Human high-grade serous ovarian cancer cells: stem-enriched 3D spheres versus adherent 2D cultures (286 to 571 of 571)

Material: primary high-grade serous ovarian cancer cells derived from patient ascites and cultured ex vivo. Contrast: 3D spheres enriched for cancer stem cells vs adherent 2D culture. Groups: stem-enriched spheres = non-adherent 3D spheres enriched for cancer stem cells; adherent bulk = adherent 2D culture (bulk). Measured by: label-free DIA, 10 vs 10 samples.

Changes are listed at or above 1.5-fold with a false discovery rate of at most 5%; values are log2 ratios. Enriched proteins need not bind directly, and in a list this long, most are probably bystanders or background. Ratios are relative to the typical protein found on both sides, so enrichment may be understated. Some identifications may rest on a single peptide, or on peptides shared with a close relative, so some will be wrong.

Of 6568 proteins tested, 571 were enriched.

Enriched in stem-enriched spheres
- PRR14 (Proline-rich protein 14): +0.9, 10/10 agree
- CRYAB (Alpha-crystallin B chain): +0.9, 9/10 agree
- FAM120C (Constitutive coactivator of PPAR-gamma-like protein 2): +0.9, 10/10 agree
- S100A11 (Protein S100-A11): +0.9, 10/10 agree
- DDB2 (DNA damage-binding protein 2): +0.9, 10/10 agree
- MLPH (Melanophilin): +0.9, 6/6 agree
- LUM (Lumican): +0.9, 10/10 agree
- LAMTOR1 (Ragulator complex protein LAMTOR1): +0.9, 10/10 agree
- MECP2 (Methyl-CpG-binding protein 2): +0.9, 10/10 agree
- HMGCL (Hydroxymethylglutaryl-CoA lyase, mitochondrial): +0.9, 9/10 agree
- CDK4 (Cyclin-dependent kinase 4): +0.9, 10/10 agree
- TRIAP1 (TP53-regulated inhibitor of apoptosis 1): +0.9, 10/10 agree
- GMPR (GMP reductase 1): +0.9, 10/10 agree
- PDGFD (Platelet-derived growth factor D): +0.9, 8/9 agree
- PRKAR2B (cAMP-dependent protein kinase type II-beta regulatory subunit): +0.9, 9/10 agree
- PSPH (Phosphoserine phosphatase): +0.9, 8/10 agree
- HINT2 (Adenosine 5'-monophosphoramidase HINT2): +0.9, 9/10 agree
- OSBPL1A (Oxysterol-binding protein-related protein 1): +0.8, 10/10 agree
- AK1 (Adenylate kinase isoenzyme 1): +0.8, 9/10 agree
- SNCG (Gamma-synuclein): +0.8, 9/10 agree
- PCCA (Propionyl-CoA carboxylase alpha chain, mitochondrial): +0.8, 10/10 agree
- HP1BP3 (Heterochromatin protein 1-binding protein 3): +0.8, 10/10 agree
- PPIL3 (Peptidyl-prolyl cis-trans isomerase-like 3): +0.8, 10/10 agree
- ARMCX1 (Armadillo repeat-containing X-linked protein 1): +0.8, 10/10 agree
- TMEM201 (Transmembrane protein 201): +0.8, 10/10 agree
- MAOB (Amine oxidase [flavin-containing] B): +0.8, 10/10 agree
- TAS2R16 (Taste receptor type 2 member 16): +0.8, 5/6 agree
- ZBTB8OS (Protein archease): +0.8, 8/8 agree
- GALE (UDP-glucose 4-epimerase): +0.8, 10/10 agree
- MCEE (Methylmalonyl-CoA epimerase, mitochondrial): +0.8, 9/9 agree
- TCEAL3 (Transcription elongation factor A protein-like 3): +0.8, 9/10 agree
- MME (Neprilysin): +0.8, 7/10 agree
- SLC35A4 (SLC35A4 upstream open reading frame protein): +0.8, 10/10 agree
- SIDT2 (SID1 transmembrane family member 2): +0.8, 10/10 agree
- BDH1 (D-beta-hydroxybutyrate dehydrogenase, mitochondrial): +0.8, 9/10 agree
- VDAC1 (Non-selective voltage-gated ion channel VDAC1): +0.8, 9/10 agree
- PYROXD2 (Pyridine nucleotide-disulfide oxidoreductase domain-containing protein 2): +0.8, 8/9 agree
- MAN2C1 (Alpha-mannosidase 2C1): +0.8, 8/9 agree
- ARHGEF40 (Rho guanine nucleotide exchange factor 40): +0.8, 10/10 agree
- FTL (Ferritin light chain): +0.8, 10/10 agree
- ATP6V1H (V-type proton ATPase subunit H): +0.8, 10/10 agree
- GBA1 (Lysosomal acid glucosylceramidase): +0.8, 10/10 agree
- TCIRG1 (V-type proton ATPase 116 kDa subunit a 3): +0.8, 9/10 agree
- ANXA5 (Annexin A5): +0.8, 9/10 agree
- AP1S2 (AP-1 complex subunit sigma-2): +0.8, 10/10 agree
- QNG1 (Queuosine 5'-phosphate N-glycosylase/hydrolase): +0.8, 10/10 agree
- ATP6V0D1 (V-type proton ATPase subunit d 1): +0.8, 10/10 agree
- PRDX5 (Peroxiredoxin-5, mitochondrial): +0.8, 10/10 agree
- IL33 (Interleukin-33): +0.8, 8/9 agree
- ACAA2 (3-ketoacyl-CoA thiolase, mitochondrial): +0.8, 9/10 agree
- ANK3 (Ankyrin-3): +0.8, 8/10 agree
- RIN1 (Ras and Rab interactor 1): +0.8, 9/10 agree
- PPT1 (Palmitoyl-protein thioesterase 1): +0.8, 10/10 agree
- TTYH3 (Protein tweety homolog 3): +0.8, 9/10 agree
- CAPG (Macrophage-capping protein): +0.8, 9/10 agree
- AGR2 (Anterior gradient protein 2 homolog): +0.8, 10/10 agree
- TMEM192 (Transmembrane protein 192): +0.8, 9/10 agree
- PPA2 (Inorganic pyrophosphatase 2, mitochondrial): +0.8, 9/10 agree
- HS2ST1 (Heparan sulfate 2-O-sulfotransferase 1): +0.8, 10/10 agree
- FKBP1A (Peptidyl-prolyl cis-trans isomerase FKBP1A): +0.8, 8/10 agree
- H3-3A (Histone H3.3): +0.8, 8/10 agree
- BDH2 (Dehydrogenase/reductase SDR family member 6): +0.8, 10/10 agree
- RRAGA (Ras-related GTP-binding protein A): +0.8, 10/10 agree
- THYN1 (Thymocyte nuclear protein 1): +0.8, 10/10 agree
- VAC14 (Protein VAC14 homolog): +0.8, 10/10 agree
- COL6A1 (Collagen alpha-1(VI) chain): +0.8, 9/10 agree
- PAG1 (Phosphoprotein associated with glycosphingolipid-enriched microdomains 1): +0.8, 8/8 agree
- MAPKAPK2 (MAP kinase-activated protein kinase 2): +0.8, 10/10 agree
- LACTB (Serine beta-lactamase-like protein LACTB, mitochondrial): +0.8, 9/10 agree
- ATP6V0A1 (V-type proton ATPase 116 kDa subunit a 1): +0.8, 9/10 agree
- HMGN5 (High mobility group nucleosome-binding domain-containing protein 5): +0.8, 10/10 agree
- RPIA (Ribose-5-phosphate isomerase): +0.8, 9/10 agree
- SLC35F6 (Solute carrier family 35 member F6): +0.8, 10/10 agree
- ACAD8 (Isobutyryl-CoA dehydrogenase, mitochondrial): +0.8, 9/10 agree
- MACROH2A1 (Core histone macro-H2A.1): +0.8, 9/10 agree
- ACY1 (Aminoacylase-1): +0.8, 10/10 agree
- ENDOG (Endonuclease G, mitochondrial): +0.8, 10/10 agree
- NIBAN1 (Protein Niban 1): +0.8, 10/10 agree
- GON7 (EKC/KEOPS complex subunit GON7): +0.8, 10/10 agree
- AK2 (Adenylate kinase 2, mitochondrial): +0.8, 9/10 agree
- ATP6V1F (V-type proton ATPase subunit F): +0.8, 10/10 agree
- MSRA (Mitochondrial peptide methionine sulfoxide reductase): +0.8, 10/10 agree
- C8orf82 (UPF0598 protein C8orf82): +0.8, 9/10 agree
- PDGFRA (Platelet-derived growth factor receptor alpha): +0.8, 10/10 agree
- SH3GLB1 (Endophilin-B1): +0.8, 10/10 agree
- HSPB1 (Heat shock protein beta-1): +0.8, 9/10 agree
- TMBIM6 (Bax inhibitor 1): +0.8, 9/10 agree
- PIP4P2 (Type 2 phosphatidylinositol 4,5-bisphosphate 4-phosphatase): +0.8, 10/10 agree
- COL1A2 (Collagen alpha-2(I) chain): +0.8, 10/10 agree
- FDXR (NADPH:adrenodoxin oxidoreductase, mitochondrial): +0.8, 9/10 agree
- TPRKB (EKC/KEOPS complex subunit TPRKB): +0.8, 10/10 agree
- TSTD1 (Thiosulfate:glutathione sulfurtransferase): +0.8, 10/10 agree
- ACOT1 (Acyl-coenzyme A thioesterase 1): +0.8, 9/10 agree
- SENP8 (Sentrin-specific protease 8): +0.8, 10/10 agree
- RPL26L1 (Ribosomal protein uL24-like): +0.7, 9/10 agree
- BTD (Biotinidase): +0.7, 10/10 agree
- EIF1AD (Probable RNA-binding protein EIF1AD): +0.7, 10/10 agree
- BANF1 (Barrier-to-autointegration factor): +0.7, 9/10 agree
- ITGB5 (Integrin beta-5): +0.7, 10/10 agree
- FHIT (Bis(5'-adenosyl)-triphosphatase): +0.7, 9/10 agree
- HPSE (Heparanase): +0.7, 9/10 agree
- PDLIM3 (PDZ and LIM domain protein 3): +0.7, 9/10 agree
- HTRA2 (Serine protease HTRA2, mitochondrial): +0.7, 9/10 agree
- WDR81 (WD repeat-containing protein 81): +0.7, 10/10 agree
- STK38L (Serine/threonine-protein kinase 38-like): +0.7, 5/7 agree
- SESN2 (Sestrin-2): +0.7, 9/10 agree
- PCYOX1 (Prenylcysteine oxidase 1): +0.7, 9/10 agree
- ALDH6A1 (Methylmalonate-semialdehyde/malonate-semialdehyde dehydrogenase [acylating], mitochondrial): +0.7, 8/10 agree
- APEX1 (DNA repair nuclease/redox regulator APEX1): +0.7, 10/10 agree
- SARS1 (Serine--tRNA ligase, cytoplasmic): +0.7, 10/10 agree
- TIMM10B (Mitochondrial import inner membrane translocase subunit Tim10 B): +0.7, 9/10 agree
- ACSS3 (Acyl-CoA synthetase short-chain family member 3, mitochondrial): +0.7, 9/10 agree
- NDUFS6 (NADH dehydrogenase [ubiquinone] iron-sulfur protein 6, mitochondrial): +0.7, 10/10 agree
- ATP6V1C1 (V-type proton ATPase subunit C 1): +0.7, 10/10 agree
- CMBL (Carboxymethylenebutenolidase homolog): +0.7, 10/10 agree
- INPP1 (Inositol polyphosphate 1-phosphatase): +0.7, 10/10 agree
- GSTO1 (Glutathione S-transferase omega-1): +0.7, 9/10 agree
- NDUFAF5 (Arginine-hydroxylase NDUFAF5, mitochondrial): +0.7, 7/10 agree
- THTPA (Thiamine-triphosphatase): +0.7, 9/9 agree
- NRM (Nurim): +0.7, 9/10 agree
- TIMM22 (Mitochondrial import inner membrane translocase subunit Tim22): +0.7, 9/10 agree
- FAHD2A (Oxaloacetate tautomerase FAHD2A, mitochondrial): +0.7, 9/10 agree
- CLYBL (Citramalyl-CoA lyase, mitochondrial): +0.7, 7/9 agree
- MSRB3 (Methionine-R-sulfoxide reductase B3): +0.7, 8/10 agree
- FTH1 (Ferritin heavy chain): +0.7, 9/10 agree
- NAGK (N-acetyl-D-glucosamine kinase): +0.7, 10/10 agree
- ABCC10 (ATP-binding cassette sub-family C member 10): +0.7, 9/10 agree
- UQCR11 (Cytochrome b-c1 complex subunit 10): +0.7, 8/10 agree
- ARRB1 (Beta-arrestin-1): +0.7, 10/10 agree
- DECR1 (2,4-dienoyl-CoA reductase [(3E)-enoyl-CoA-producing], mitochondrial): +0.7, 9/10 agree
- RBSN (Rabenosyn-5): +0.7, 9/10 agree
- KDM4A (Lysine-specific demethylase 4A): +0.7, 8/9 agree
- POLB (DNA polymerase beta): +0.7, 10/10 agree
- TK2 (Thymidine kinase 2, mitochondrial): +0.7, 9/10 agree
- ACAT1 (Acetyl-CoA acetyltransferase, mitochondrial): +0.7, 9/10 agree
- MON1A (Vacuolar fusion protein MON1 homolog A): +0.7, 9/10 agree
- APOBEC3F (DNA dC->dU-editing enzyme APOBEC-3F): +0.7, 9/10 agree
- LIMS3/LIMS4 (LIM and senescent cell antigen-like-containing domain protein 3): +0.7, 6/6 agree
- HDGFL3 (Hepatoma-derived growth factor-related protein 3): +0.7, 10/10 agree
- ZFAND6 (AN1-type zinc finger protein 6): +0.7, 10/10 agree
- BBS2 (BBSome complex member BBS2): +0.7, 9/10 agree
- HIBCH (3-hydroxyisobutyryl-CoA hydrolase, mitochondrial): +0.7, 9/10 agree
- ACADVL (Very long-chain specific acyl-CoA dehydrogenase, mitochondrial): +0.7, 9/10 agree
- MCOLN1 (Mucolipin-1): +0.7, 9/10 agree
- SLC25A11 (Mitochondrial 2-oxoglutarate/malate carrier protein): +0.7, 9/10 agree
- SLC26A11 (Sodium-independent sulfate anion transporter): +0.7, 10/10 agree
- ALOX15 (Polyunsaturated fatty acid lipoxygenase ALOX15): +0.7, 6/8 agree
- CRYZ (Quinone oxidoreductase): +0.7, 9/10 agree
- SDR39U1 (Epimerase family protein SDR39U1): +0.7, 9/10 agree
- BLVRB (Flavin reductase (NADPH)): +0.7, 10/10 agree
- ALDH9A1 (4-trimethylaminobutyraldehyde dehydrogenase): +0.7, 10/10 agree
- PMVK (Phosphomevalonate kinase): +0.7, 10/10 agree
- RPP25 (Ribonuclease P protein subunit p25): +0.7, 10/10 agree
- ATP5F1C (ATP synthase F(1) complex subunit gamma, mitochondrial): +0.7, 9/10 agree
- SH3BGRL3 (SH3 domain-binding glutamic acid-rich-like protein 3): +0.7, 10/10 agree
- CCDC127 (Coiled-coil domain-containing protein 127): +0.7, 9/10 agree
- TMEM11 (Transmembrane protein 11, mitochondrial): +0.7, 10/10 agree
- HMGB1 (High mobility group protein B1): +0.7, 8/10 agree
- ATP5MJ (ATP synthase F(0) complex subunit j, mitochondrial): +0.7, 9/10 agree
- ETFRF1 (Electron transfer flavoprotein regulatory factor 1): +0.7, 6/8 agree
- TIMM10 (Mitochondrial import inner membrane translocase subunit Tim10): +0.7, 8/10 agree
- RUNX1 (Runt-related transcription factor 1): +0.7, 10/10 agree
- UQCRC2 (Cytochrome b-c1 complex subunit 2, mitochondrial): +0.7, 8/10 agree
- LONP1 (Lon protease homolog, mitochondrial): +0.7, 9/10 agree
- ETFDH (Electron transfer flavoprotein-ubiquinone oxidoreductase, mitochondrial): +0.7, 9/10 agree
- TP53RK (EKC/KEOPS complex subunit TP53RK): +0.7, 10/10 agree
- HSDL1 (Inactive hydroxysteroid dehydrogenase-like protein 1): +0.7, 10/10 agree
- HDDC3 (Guanosine-3',5'-bis(diphosphate) 3'-pyrophosphohydrolase MESH1): +0.7, 9/10 agree
- COX17 (Cytochrome c oxidase copper chaperone): +0.7, 8/10 agree
- CYB5R1 (NADH-cytochrome b5 reductase 1): +0.7, 9/10 agree
- CYP1B1 (Cytochrome P450 1B1): +0.7, 9/10 agree
- TMEM184C (Transmembrane protein 184C): +0.7, 10/10 agree
- BLVRA (Biliverdin reductase A): +0.7, 10/10 agree
- TCEAL9 (Transcription elongation factor A protein-like 9): +0.7, 10/10 agree
- ATP5MF (ATP synthase F(0) complex subunit f, mitochondrial): +0.7, 9/10 agree
- RRAGB (Ras-related GTP-binding protein B): +0.7, 10/10 agree
- BLMH (Bleomycin hydrolase): +0.7, 10/10 agree
- PBLD (Phenazine biosynthesis-like domain-containing protein): +0.7, 9/10 agree
- CNDP2 (Cytosolic non-specific dipeptidase): +0.7, 10/10 agree
- ITGAV (Integrin alpha-V): +0.7, 10/10 agree
- ATP5PO (ATP synthase peripheral stalk subunit OSCP, mitochondrial): +0.7, 9/10 agree
- OPA3 (Optic atrophy 3 protein): +0.7, 9/10 agree
- ATP13A2 (Polyamine-transporting ATPase 13A2): +0.7, 9/10 agree
- ATE1 (Arginyl-tRNA--protein transferase 1): +0.7, 10/10 agree
- PLCG2 (1-phosphatidylinositol 4,5-bisphosphate phosphodiesterase gamma-2): +0.7, 5/5 agree
- PRDX3 (Thioredoxin-dependent peroxide reductase, mitochondrial): +0.7, 10/10 agree
- MROH1 (Maestro heat-like repeat-containing protein family member 1): +0.7, 10/10 agree
- SLC25A20 (Mitochondrial carnitine/acylcarnitine carrier protein): +0.7, 9/10 agree
- NUCB1 (Nucleobindin-1): +0.7, 10/10 agree
- PCTP (Phosphatidylcholine transfer protein): +0.7, 9/10 agree
- TATDN3 (Deoxyribonuclease TATDN3): +0.7, 8/9 agree
- ABHD4 ((Lyso)-N-acylphosphatidylethanolamine lipase): +0.7, 9/10 agree
- MAPRE2 (Microtubule-associated protein RP/EB family member 2): +0.7, 10/10 agree
- IGFBP2 (Insulin-like growth factor-binding protein 2): +0.7, 10/10 agree
- HEBP2 (Heme-binding protein 2): +0.7, 8/10 agree
- PYURF (Protein preY, mitochondrial): +0.7, 10/10 agree
- H1-10 (Histone H1.10): +0.7, 8/10 agree
- BAG1 (BAG family molecular chaperone regulator 1): +0.7, 10/10 agree
- DNPEP (Aspartyl aminopeptidase): +0.7, 10/10 agree
- COX7A2L (Cytochrome c oxidase subunit 7A2-like, mitochondrial): +0.7, 7/10 agree
- VWA5A (von Willebrand factor A domain-containing protein 5A): +0.7, 9/10 agree
- C11orf68 (UPF0696 protein C11orf68): +0.7, 10/10 agree
- CCS (Copper chaperone for superoxide dismutase): +0.6, 9/10 agree
- CBR4 (3-oxoacyl-[acyl-carrier-protein] reductase): +0.6, 8/10 agree
- TAPBPL (Tapasin-related protein): +0.6, 10/10 agree
- PURA (Transcriptional activator protein Pur-alpha): +0.6, 10/10 agree
- SRR (Serine racemase): +0.6, 10/10 agree
- MCCC1 (Methylcrotonoyl-CoA carboxylase subunit alpha, mitochondrial): +0.6, 8/10 agree
- ACSF2 (Medium-chain acyl-CoA ligase ACSF2, mitochondrial): +0.6, 9/10 agree
- NMNAT1 (Nicotinamide/nicotinic acid mononucleotide adenylyltransferase 1): +0.6, 10/10 agree
- SARDH (Sarcosine dehydrogenase, mitochondrial): +0.6, 6/7 agree
- CORO2A (Coronin-2A): +0.6, 7/9 agree
- ATP5ME (ATP synthase F(0) complex subunit e, mitochondrial): +0.6, 7/10 agree
- NIPSNAP2 (Protein NipSnap homolog 2): +0.6, 9/10 agree
- BPHL (Serine hydrolase BPHL): +0.6, 9/10 agree
- RAB13 (Ras-related protein Rab-13): +0.6, 10/10 agree
- ERMP1 (Endoplasmic reticulum metallopeptidase 1): +0.6, 9/10 agree
- MMAA (Methylmalonic aciduria type A protein, mitochondrial): +0.6, 9/10 agree
- CRBN (Protein cereblon): +0.6, 10/10 agree
- ECH1 (Delta(3,5)-Delta(2,4)-dienoyl-CoA isomerase, mitochondrial): +0.6, 8/10 agree
- UQCRC1 (Cytochrome b-c1 complex subunit 1, mitochondrial): +0.6, 8/10 agree
- MPC1 (Mitochondrial pyruvate carrier 1): +0.6, 8/10 agree
- FAM98B (Protein FAM98B): +0.6, 10/10 agree
- CZIB (CXXC motif containing zinc binding protein): +0.6, 10/10 agree
- NCSTN (Nicastrin): +0.6, 10/10 agree
- UQCRFS1 (Cytochrome b-c1 complex subunit Rieske, mitochondrial): +0.6, 7/10 agree
- SPR (Sepiapterin reductase): +0.6, 8/10 agree
- ZFYVE9 (Zinc finger FYVE domain-containing protein 9): +0.6, 8/9 agree
- DOP1B (Protein DOP1B): +0.6, 9/10 agree
- SPATA20 (Spermatogenesis-associated protein 20): +0.6, 9/10 agree
- BPGM (Bisphosphoglycerate mutase): +0.6, 8/10 agree
- NUDT9 (ADP-ribose pyrophosphatase, mitochondrial): +0.6, 9/10 agree
- SLC25A12 (Electrogenic aspartate/glutamate antiporter SLC25A12, mitochondrial): +0.6, 9/10 agree
- PAFAH1B3 (Platelet-activating factor acetylhydrolase IB subunit alpha1): +0.6, 10/10 agree
- GSTZ1 (Maleylacetoacetate isomerase): +0.6, 9/10 agree
- NEU1 (Sialidase-1): +0.6, 8/10 agree
- MICOS13 (MICOS complex subunit MIC13): +0.6, 9/10 agree
- PARD6B (Partitioning defective 6 homolog beta): +0.6, 8/10 agree
- NPRL3 (GATOR1 complex protein NPRL3): +0.6, 9/10 agree
- UBLCP1 (Ubiquitin-like domain-containing CTD phosphatase 1): +0.6, 10/10 agree
- RND3 (Rho-related GTP-binding protein RhoE): +0.6, 9/10 agree
- PPFIBP1 (Liprin-beta-1): +0.6, 10/10 agree
- GCLC (Glutamate--cysteine ligase catalytic subunit): +0.6, 8/10 agree
- PITPNA (Phosphatidylinositol transfer protein alpha isoform): +0.6, 10/10 agree
- ARMC10 (Armadillo repeat-containing protein 10): +0.6, 9/10 agree
- ACADS (Short-chain specific acyl-CoA dehydrogenase, mitochondrial): +0.6, 9/10 agree
- XPOT (Exportin-T): +0.6, 8/10 agree
- NT5C (5'(3')-deoxyribonucleotidase, cytosolic type): +0.6, 10/10 agree
- SMUG1 (Single-strand selective monofunctional uracil DNA glycosylase): +0.6, 10/10 agree
- MT-CO2 (Cytochrome c oxidase subunit 2): +0.6, 9/10 agree
- MIOS (GATOR2 complex protein MIOS): +0.6, 10/10 agree
- EML2 (Echinoderm microtubule-associated protein-like 2): +0.6, 10/10 agree
- PCK2 (Phosphoenolpyruvate carboxykinase [GTP], mitochondrial): +0.6, 9/10 agree
- SNX30 (Sorting nexin-30): +0.6, 10/10 agree
- GNPDA2 (Glucosamine-6-phosphate deaminase 2): +0.6, 9/10 agree
- ESD (S-formylglutathione hydrolase): +0.6, 10/10 agree
- OSTM1 (Osteopetrosis-associated transmembrane protein 1): +0.6, 8/10 agree
- TOR3A (Torsin-3A): +0.6, 8/10 agree
- ENPP5 (Ectonucleotide pyrophosphatase/phosphodiesterase family member 5): +0.6, 8/10 agree
- SEC14L2 (SEC14-like protein 2): +0.6, 9/10 agree
- PARS2 (Probable proline--tRNA ligase, mitochondrial): +0.6, 10/10 agree
- ROR2 (Tyrosine-protein kinase transmembrane receptor ROR2): +0.6, 9/10 agree
- COPRS (Coordinator of PRMT5 and differentiation stimulator): +0.6, 9/10 agree
- COMMD3 (COMM domain-containing protein 3): +0.6, 10/10 agree
- COA4 (Cytochrome c oxidase assembly factor 4 homolog, mitochondrial): +0.6, 8/10 agree
- STX3 (Syntaxin-3): +0.6, 9/10 agree
- CUTA (Protein CutA): +0.6, 10/10 agree
- CGGBP1 (CGG triplet repeat-binding protein 1): +0.6, 8/10 agree
- MAPK7 (Mitogen-activated protein kinase 7): +0.6, 10/10 agree
- STAMBPL1 (AMSH-like protease): +0.6, 9/10 agree
- AARS1 (Alanine--tRNA ligase, cytoplasmic): +0.6, 10/10 agree
- DVL3 (Segment polarity protein dishevelled homolog DVL-3): +0.6, 7/8 agree
- CCDC90B (Coiled-coil domain-containing protein 90B, mitochondrial): +0.6, 9/10 agree
- HSD17B8 ((3R)-3-hydroxyacyl-CoA dehydrogenase): +0.6, 9/10 agree
- SNX21 (Sorting nexin-21): +0.6, 9/10 agree
- ZFAND1 (AN1-type zinc finger protein 1): +0.6, 7/9 agree
- PPOX (Protoporphyrinogen oxidase): +0.6, 9/10 agree
- NDUFB2 (NADH dehydrogenase [ubiquinone] 1 beta subcomplex subunit 2, mitochondrial): +0.6, 9/9 agree
- CRAT (Carnitine O-acetyltransferase): +0.6, 9/10 agree
- PDXK (Pyridoxal kinase): +0.6, 10/10 agree
- MYO1E (Unconventional myosin-Ie): +0.6, 10/10 agree
- THG1L (Probable tRNA(His) guanylyltransferase): +0.6, 9/10 agree
- YBEY (Endoribonuclease YbeY): +0.6, 8/10 agree
- SFXN5 (Sideroflexin-5): +0.6, 5/5 agree
- TNFAIP8 (Tumor necrosis factor alpha-induced protein 8): +0.6, 10/10 agree
- GMPR2 (GMP reductase 2): +0.6, 9/10 agree